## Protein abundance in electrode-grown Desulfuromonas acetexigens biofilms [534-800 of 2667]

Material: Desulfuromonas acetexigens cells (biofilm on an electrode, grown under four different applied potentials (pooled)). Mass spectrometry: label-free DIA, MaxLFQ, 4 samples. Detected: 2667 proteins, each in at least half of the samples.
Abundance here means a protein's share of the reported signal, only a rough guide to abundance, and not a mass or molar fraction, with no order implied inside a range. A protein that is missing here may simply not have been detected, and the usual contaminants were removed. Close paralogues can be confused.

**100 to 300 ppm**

| gene | accession | name |
| --- | --- | --- |
| ackA | A0A550J897 | Acetate kinase |
| argS | A0A550JKY5 | Arginine--tRNA ligase |
| aroA | A0A550JKN7 | 3-phosphoshikimate 1-carboxyvinyltransferase |
| birA | A0A550JK88 | Bifunctional ligase/repressor BirA |
| carA | A0A550JL01 | Carbamoyl-phosphate synthase small chain |
| cas7c | A0A550JKF5 | Type I-C CRISPR-associated protein Cas7/Csd2 |
| cbiE | A0A550JIX6 | Precorrin-6y C5,15-methyltransferase (Decarboxylating) subunit CbiE |
| clpX | A0A550J8B6 | ATP-dependent Clp protease ATP-binding subunit ClpX |
| coaBC | A0A550JD35 | Coenzyme A biosynthesis bifunctional protein CoaBC |
| csrA | A0A550JGM2 | Translational regulator CsrA |
| cydB | A0A550JH27 | Cytochrome d ubiquinol oxidase subunit II |
| cysE | A0A550JKD8 | Serine acetyltransferase |
| cysS | A0A550JBA4 | Cysteine--tRNA ligase |
| def | A0A550JIY0 | Peptide deformylase |
| der | A0A550JKS9 | GTPase Der |
| dut | A0A550JLI3 | Deoxyuridine 5'-triphosphate nucleotidohydrolase |
| epsI | A0A550JJJ9 | EpsI family protein |
| fabH | A0A550JBP0 | Beta-ketoacyl-[acyl-carrier-protein] synthase III |
| FL622_00035 | A0A550JK68 | DUF4332 domain-containing protein |
| FL622_00070 | A0A550JK97 | Insulinase family protein |
| FL622_00080 | A0A550JK94 | Dihydrolipoyl dehydrogenase |
| FL622_00140 | A0A550JK92 | Phosphoesterase |
| FL622_00200 | A0A550JK98 | DUF2336 domain-containing protein |
| FL622_00210 | A0A550JK93 | MogA/MoaB family molybdenum cofactor biosynthesis protein |
| FL622_00290 | A0A550JKB6 | ABC transporter ATP-binding protein |
| FL622_00360 | A0A550JKC3 | Thiol:disulfide interchange protein |
| FL622_00400 | A0A550JKD9 | Thioredoxin domain-containing protein |
| FL622_00565 | A0A550JKG9 | Universal stress protein |
| FL622_00710 | A0A550JKJ7 | Integration host factor subunit beta |
| FL622_00790 | A0A550JKM6 | NAD-dependent epimerase |
| FL622_00795 | A0A550JKQ8 | UDP-glucose 6-dehydrogenase |
| FL622_00895 | A0A550JKQ5 | MCE family protein |
| FL622_00925 | A0A550JKN2 | HlyD family efflux transporter periplasmic adaptor subunit |
| FL622_00935 | A0A550JKP3 | Efflux pump membrane transporter |
| FL622_00945 | A0A550JKS4 | TetR/AcrR family transcriptional regulator |
| FL622_01080 | A0A550JKU1 | Tetratricopeptide repeat protein |
| FL622_01085 | A0A550JKR1 | AAA family ATPase |
| FL622_01165 | A0A550JKX4 | Chemotaxis protein CheW |
| FL622_01180 | A0A550JKS7 | HEAT repeat domain-containing protein |
| FL622_01195 | A0A550JKT9 | GAF domain-containing protein |
| FL622_01200 | A0A550JKU3 | Response regulator |
| FL622_01370 | A0A550JKV9 | AsmA family protein |
| FL622_01445 | A0A550JL14 | Type II toxin-antitoxin system RelE/ParE family toxin |
| FL622_01700 | A0A550JL54 | MtrB/PioB family outer membrane beta-barrel protein |
| FL622_01960 | A0A550JL73 | histidine kinase |
| FL622_02000 | A0A550JL79 | Phosphoribosylformylglycinamidine synthase subunit PurQ |
| FL622_02050 | A0A550JL88 | Porin |
| FL622_02115 | A0A550JLA6 | DUF465 domain-containing protein |
| FL622_02180 | A0A550JLR4 | 2-oxoglutarate oxidoreductase |
| FL622_02405 | A0A550JLG4 | Fatty acid--CoA ligase |
| FL622_02595 | A0A550JLJ6 | PTS sugar transporter subunit IIA |
| FL622_02675 | A0A550JLK9 | DNA-binding protein |
| FL622_02770 | A0A550JLN5 | Pilus assembly protein PilP |
| FL622_02775 | A0A550JLP1 | Pilus assembly protein PilO |
| FL622_02780 | A0A550JLM9 | PilN domain-containing protein |
| FL622_02815 | A0A550JLN6 | NAD(P)H-dependent dehydrogenase/reductase |
| FL622_02890 | A0A550JIJ8 | CHAT domain-containing protein |
| FL622_02960 | A0A550JJL0 | Sigma-54-dependent Fis family transcriptional regulator |
| FL622_03395 | A0A550JIV3 | Molybdopterin molybdenumtransferase |
| FL622_03410 | A0A550JIV4 | 4Fe-4S dicluster domain-containing protein |
| FL622_03600 | A0A550JJ00 | DUF3365 domain-containing protein |
| FL622_03655 | A0A550JIZ8 | DUF4388 domain-containing protein |
| FL622_03700 | A0A550JJ05 | Carboxypeptidase regulatory-like domain-containing protein |
| FL622_03770 | A0A550JJ18 | GTP cyclohydrolase 1 type 2 homolog |
| FL622_03950 | A0A550JJ88 | Dihydrolipoamide acetyltransferase component of pyruvate dehydrogenase complex |
| FL622_04015 | A0A550JJ63 | Response regulator transcription factor |
| FL622_04155 | A0A550JJA5 | Cytochrome C |
| FL622_04265 | A0A550JJB3 | SPOR domain-containing protein |
| FL622_04365 | A0A550JJF4 | endopeptidase La |
| FL622_04395 | A0A550JJD8 | HlyD family efflux transporter periplasmic adaptor subunit |
| FL622_04415 | A0A550JJI3 | UDP glycosyltransferase |
| FL622_04635 | A0A550JJI0 | Phenylacetate--CoA ligase family protein |
| FL622_04675 | A0A550JJK6 | Phosphomannomutase |
| FL622_04705 | A0A550JJJ2 | peptidoglycan lytic exotransglycosylase |
| FL622_04790 | A0A550JHY7 | Ppx/GppA family phosphatase |
| FL622_05150 | A0A550JH98 | DUF3427 domain-containing protein |
| FL622_05195 | A0A550JH93 | DUF1499 domain-containing protein |
| FL622_05255 | A0A550JHB6 | Carbon-nitrogen hydrolase |
| FL622_05290 | A0A550JHC5 | O-acetylhomoserine aminocarboxypropyltransferase/cysteine synthase |
| FL622_05500 | A0A550JHE6 | AAA family ATPase |
| FL622_05585 | A0A550JHH5 | Uncharacterized protein |
| FL622_05775 | A0A550JHL2 | Enoyl-CoA hydratase/isomerase family protein |
| FL622_05810 | A0A550JHK8 | Uncharacterized protein |
| FL622_05945 | A0A550JHN3 | Lipopolysaccharide biosynthesis protein |
| FL622_05950 | A0A550JHN8 | Dimethylmenaquinone methyltransferase |
| FL622_06025 | A0A550JHR8 | Deoxyhypusine synthase |
| FL622_06125 | A0A550JHR6 | DegT/DnrJ/EryC1/StrS family aminotransferase |
| FL622_06160 | A0A550JHR1 | ABC transporter ATP-binding protein |
| FL622_06165 | A0A550JHS9 | Lipoprotein-releasing ABC transporter permease subunit |
| FL622_06230 | A0A550JHT9 | Biopolymer transporter ExbD |
| FL622_06235 | A0A550JHT8 | MotA/TolQ/ExbB proton channel family protein |
| FL622_06415 | A0A550JHV7 | Pilus assembly protein PilY |
| FL622_06520 | A0A550JG87 | M3 family oligoendopeptidase |
| FL622_06565 | A0A550JG99 | Helix-turn-helix domain-containing protein |
| FL622_06620 | A0A550JGB0 | Ribonuclease D |
| FL622_06810 | A0A550JGD4 | FecR protein domain-containing protein |
| FL622_06940 | A0A550JGH3 | FlgD Ig-like domain-containing protein |
| FL622_06945 | A0A550JGH2 | ABC-type transport auxiliary lipoprotein component domain-containing protein |
| FL622_07155 | A0A550JGL1 | Rrf2 family transcriptional regulator |
| FL622_07275 | A0A550JGQ8 | N-acylneuraminate-9-phosphate synthase |
| FL622_07345 | A0A550JGP2 | PilZ domain-containing protein |
| FL622_07440 | A0A550JGT1 | Hydrogenase small subunit |
| FL622_07570 | A0A550JGS7 | Methionine synthase |
| FL622_07590 | A0A550JGV8 | Sigma-54-dependent Fis family transcriptional regulator |
| FL622_07595 | A0A550JGX1 | PEGA domain-containing protein |
| FL622_07635 | A0A550JGV1 | 2-oxoacid:acceptor oxidoreductase subunit alpha |
| FL622_07675 | A0A550JGY2 | Type II secretion system protein M |
| FL622_07680 | A0A550JGU4 | GspL periplasmic domain-containing protein |
| FL622_07725 | A0A550JGZ4 | PDZ domain-containing protein |
| FL622_07750 | A0A550JH06 | Periplasmic heavy metal sensor |
| FL622_07980 | A0A550JEW9 | Response regulator |
| FL622_07995 | A0A550JEW5 | Hsp20/alpha crystallin family protein |
| FL622_08430 | A0A550JF42 | Putative pyruvate, phosphate dikinase regulatory protein |
| FL622_08445 | A0A550JFM5 | Cytochrome C |
| FL622_08450 | A0A550JF46 | HAMP domain-containing protein |
| FL622_08455 | A0A550JF55 | Response regulator transcription factor |
| FL622_08470 | A0A550JF44 | Biotin/lipoyl-binding protein |
| FL622_08510 | A0A550JF67 | Uncharacterized protein |
| FL622_08685 | A0A550JF92 | Crotonase |
| FL622_08975 | A0A550JFD4 | Aldehyde dehydrogenase family protein |
| FL622_09160 | A0A550JFF9 | Methyl-accepting transducer domain-containing protein |
| FL622_09485 | A0A550JD45 | PilT/PilU family type 4a pilus ATPase |
| FL622_09570 | A0A550JD76 | TlpA family protein disulfide reductase |
| FL622_09585 | A0A550JD56 | PDZ domain-containing protein |
| FL622_09605 | A0A550JD28 | Type II secretion system protein E |
| FL622_09670 | A0A550JD51 | MBL fold metallo-hydrolase |
| FL622_09760 | A0A550JDA3 | M20/M25/M40 family metallo-hydrolase |
| FL622_09765 | A0A550JD97 | General secretion pathway protein GspE |
| FL622_09770 | A0A550JDA1 | Tetratricopeptide repeat protein |
| FL622_09780 | A0A550JDB3 | Pyridine nucleotide-disulfide oxidoreductase |
| FL622_09910 | A0A550JDD3 | Alpha/beta fold hydrolase |
| FL622_09990 | A0A550JDP3 | SAM-dependent methyltransferase |
| FL622_10085 | A0A550JDH1 | Phasin superfamily protein |
| FL622_10105 | A0A550JDF9 | Sigma-54-dependent Fis family transcriptional regulator |
| FL622_10200 | A0A550JDK0 | Cytochrome C |
| FL622_10405 | A0A550JBI7 | Uncharacterized protein |
| FL622_10520 | A0A550JBK3 | TonB C-terminal domain-containing protein |
| FL622_10545 | A0A550JB87 | Glycosyltransferase |
| FL622_10575 | A0A550JBL6 | Penicillin-binding protein 1A |
| FL622_10660 | A0A550JBB7 | Glutamate synthase subunit beta |
| FL622_10665 | A0A550JBL4 | HEAT repeat domain-containing protein |
| FL622_10695 | A0A550JBK9 | UbiD family decarboxylase |
| FL622_10955 | A0A550JBX3 | SDR family oxidoreductase |
| FL622_10970 | A0A550JBH8 | Ferritin |
| FL622_10995 | A0A550JBH6 | Nucleoid-associated protein FL622_10995 |
| FL622_11125 | A0A550JBJ5 | TonB-dependent receptor |
| FL622_11200 | A0A550JBP6 | Mechanosensitive ion channel |
| FL622_11215 | A0A550JBU2 | cysteine synthase |
| FL622_11240 | A0A550JC27 | Arsenic resistance protein |
| FL622_11295 | A0A550JBY8 | Complex I NDUFA9 subunit family protein |
| FL622_11355 | A0A550JAH6 | Uncharacterized protein |
| FL622_11425 | A0A550JAF6 | AAA family ATPase |
| FL622_11490 | A0A550JAX7 | AAA family ATPase |
| FL622_11565 | A0A550JAL2 | SHOCT domain-containing protein |
| FL622_11615 | A0A550JAJ6 | Type I restriction enzyme endonuclease subunit |
| FL622_11825 | A0A550JAV4 | Type 4 fimbrial biogenesis protein PilX N-terminal domain-containing protein |
| FL622_11980 | A0A550JAQ7 | DUF3102 domain-containing protein |
| FL622_12055 | A0A550JAR9 | TIGR00282 family metallophosphoesterase |
| FL622_12160 | A0A550J8U8 | DUF190 domain-containing protein |
| FL622_12385 | A0A550J9A6 | Alpha/beta fold hydrolase |
| FL622_12550 | A0A550J9B9 | Lysozyme inhibitor |
| FL622_12560 | A0A550J920 | ABC transporter substrate-binding protein |
| FL622_12915 | A0A550J9K9 | DUF3185 family protein |
| FL622_12990 | A0A550J894 | DUF4388 domain-containing protein |
| FL622_13005 | A0A550J8Q3 | HDOD domain-containing protein |
| FL622_13035 | A0A550J899 | ParA family protein |
| FL622_13095 | A0A550J8A6 | Pilus assembly protein PilM |
| FL622_13125 | A0A550J8C0 | PpiC domain-containing protein |
| FL622_13215 | A0A550J8B9 | Helix-turn-helix domain-containing protein |
| FL622_13320 | A0A550J8I9 | HDOD domain-containing protein |
| FL622_13350 | A0A550J8V7 | Diguanylate cyclase |
| FL622_13415 | A0A550J8G8 | Inositol-1-monophosphatase |
| FL622_13635 | A0A550J813 | histidine kinase |
| FL622_13740 | A0A550J7X2 | Methyltransferase domain-containing protein |
| FL622_13835 | A0A550J7Y6 | Rne/Rng family ribonuclease |
| FL622_14085 | A0A550J7A3 | Flagellar biosynthesis protein FlgM |
| FL622_14245 | A0A550J7F7 | Ketoacyl-ACP synthase III |
| FL622_14775 | A0A550J6V0 | HlyC/CorC family transporter |
| FL622_14900 | A0A550J6W8 | histidine kinase |
| FL622_15075 | A0A550J6L4 | HlyD family efflux transporter periplasmic adaptor subunit |
| FL622_15275 | A0A550J6M6 | Fibronectin type III domain-containing protein |
| FL622_15495 | A0A550J638 | Fumarylacetoacetate hydrolase family protein |
| FL622_15580 | A0A550J6E0 | FecR protein domain-containing protein |
| FL622_15645 | A0A550J600 | PDZ domain-containing protein |
| FL622_15905 | A0A550J627 | TPM domain-containing protein |
| FL622_15980 | A0A550J5H6 | ParB/RepB/Spo0J family partition protein |
| FL622_16170 | A0A550J5J8 | Carbon-nitrogen family hydrolase |
| FL622_16540 | A0A550J511 | PH domain-containing protein |
| FL622_16555 | A0A550J548 | CBS domain-containing protein |
| FL622_16580 | A0A550J514 | Glycolate oxidase iron-sulfur subunit |
| FL622_16605 | A0A550J513 | Type IV pilus twitching motility protein PilT |
| FL622_16620 | A0A550J5C2 | UPF0316 protein FL622_16620 |
| FL622_16735 | A0A550J3R8 | nitrite reductase (cytochrome |
| FL622_16760 | A0A550J437 | HAMP domain-containing protein |
| folE2 | A0A550JBZ0 | GTP cyclohydrolase FolE2 |
| ftsY | A0A550JAR7 | Signal recognition particle receptor FtsY |
| ftsZ | A0A550J6S5 | Cell division protein FtsZ |
| galE | A0A550JKL0 | UDP-glucose 4-epimerase |
| gatA | A0A550JIW4 | Glutamyl-tRNA(Gln) amidotransferase subunit A |
| gatB | A0A550JIU2 | Aspartyl/glutamyl-tRNA(Asn/Gln) amidotransferase subunit B |
| glmU | A0A550JEV9 | Bifunctional protein GlmU |
| gltB | A0A550JBB9 | Glutamate synthase large subunit |
| greA | A0A550JKW8 | Transcription elongation factor GreA |
| gspE | A0A550JGW0 | Type II secretion system protein E |
| hflB | A0A550J6I8 | ATP-dependent zinc metalloprotease FtsH |
| hisA | A0A550JJ34 | 1-(5-phosphoribosyl)-5-[(5-phosphoribosylamino)methylideneamino] imidazole-4-carboxamide isomerase |
| hisC | A0A550JBI5 | Histidinol-phosphate aminotransferase |
| hisD | A0A550JJ44 | Histidinol dehydrogenase |
| hisG | A0A550JJ76 | ATP phosphoribosyltransferase |
| hisI | A0A550JJ27 | Histidine biosynthesis bifunctional protein HisIE |
| hldE | A0A550JHP7 | Bifunctional protein HldE |
| kdsA | A0A550JLL7 | 2-dehydro-3-deoxyphosphooctonate aldolase |
| lon | A0A550J8G1 | Lon protease |
| lptB | A0A550JLS0 | LPS export ABC transporter ATP-binding protein |
| lptC | A0A550JLJ8 | LPS export ABC transporter periplasmic protein LptC |
| lptD | A0A550JJF3 | LPS-assembly protein LptD |
| lpxA | A0A550JHR2 | Acyl-[acyl-carrier-protein]--UDP-N-acetylglucosamine O-acyltransferase |
| mobB | A0A550J7U5 | Molybdopterin-guanine dinucleotide biosynthesis protein B |
| mraY | A0A550J6U0 | Phospho-N-acetylmuramoyl-pentapeptide-transferase |
| mraZ | A0A550J6T3 | Transcriptional regulator MraZ |
| mtnA | A0A550JIU1 | Methylthioribose-1-phosphate isomerase |
| murB | A0A550J6S2 | UDP-N-acetylenolpyruvoylglucosamine reductase |
| murD | A0A550J6T7 | UDP-N-acetylmuramoylalanine--D-glutamate ligase |
| nqrC | A0A550JF14 | Na(+)-translocating NADH-quinone reductase subunit C |
| nuoN | A0A550JFE7 | NADH-quinone oxidoreductase subunit N |
| nusB | A0A550JHD6 | Transcription antitermination protein NusB |
| panB | A0A550JH26 | 3-methyl-2-oxobutanoate hydroxymethyltransferase |
| pcnB | A0A550JGC3 | Poly(A) polymerase I |
| pdxJ | A0A550JJG4 | Pyridoxine 5'-phosphate synthase |
| plsX | A0A550JHX1 | Phosphate acyltransferase |
| ppnP | A0A550J9E7 | Pyrimidine/purine nucleoside phosphorylase |
| prfC | A0A550JAF4 | Peptide chain release factor 3 |
| proC | A0A550JGU9 | Pyrroline-5-carboxylate reductase |
| proS | A0A550J7U7 | Proline--tRNA ligase |
| pseB | A0A550JGL7 | UDP-N-acetylglucosamine 4,6-dehydratase (Inverting) |
| ptsP | A0A550J8Y7 | phosphoenolpyruvate--protein phosphotransferase |
| purF | A0A550JL80 | Amidophosphoribosyltransferase |
| purL | A0A550JLA7 | Phosphoribosylformylglycinamidine synthase subunit PurL |
| purN | A0A550JKQ1 | Phosphoribosylglycinamide formyltransferase |
| pyrF | A0A550J7I8 | Orotidine 5'-phosphate decarboxylase |
| pyrK | A0A550JKQ7 | Dihydroorotate dehydrogenase B (NAD(+)), electron transfer subunit |
| queD | A0A550JL42 | 6-carboxy-5,6,7,8-tetrahydropterin synthase |
| rbfA | A0A550JLH2 | Ribosome-binding factor A |
| rimP | A0A550JLJ3 | Ribosome maturation factor RimP |
| rlmKL | A0A550JDN1 | Ribosomal RNA large subunit methyltransferase K/L |
| rnr | A0A550JHX9 | Ribonuclease R |
| rpe | A0A550JIZ5 | Ribulose-phosphate 3-epimerase |
| rplW | A0A550J7T5 | 50S ribosomal protein L23 |
| rpmD | A0A550J7G4 | 50S ribosomal protein L30 |
| rpmF | A0A550JHE8 | 50S ribosomal protein L32 |
| rpsR | A0A550JDI0 | 30S ribosomal protein S18 |
| rseP | A0A550JLC4 | Zinc metalloprotease |
| rsfS | A0A550J8E5 | Ribosomal silencing factor RsfS |
| secY | A0A550J7E7 | Protein translocase subunit SecY |
| serS | A0A550JBC4 | Serine--tRNA ligase |
| speA | A0A550JGU3 | arginine decarboxylase |
| thiC | A0A550J982 | Phosphomethylpyrimidine synthase |
| thiG | A0A550JAG7 | Thiazole synthase |
| tolR | A0A550JB90 | Protein TolR |
| topA | A0A550JH07 | DNA topoisomerase 1 |
| tpiA | A0A550JLA0 | Triosephosphate isomerase |
| trkA | A0A550JJ77 | Trk system potassium uptake protein TrkA |
| trpE | A0A550JJD4 | Anthranilate synthase component 1 |
| vorB | A0A550JLD5 | 3-methyl-2-oxobutanoate dehydrogenase subunit VorB |
| wrbA | A0A550JBW1 | NAD(P)H dehydrogenase (quinone) |
| yhbY | A0A550JL47 | Ribosome assembly RNA-binding protein YhbY |
| ylqF | A0A550JKY0 | Ribosome biogenesis GTPase A |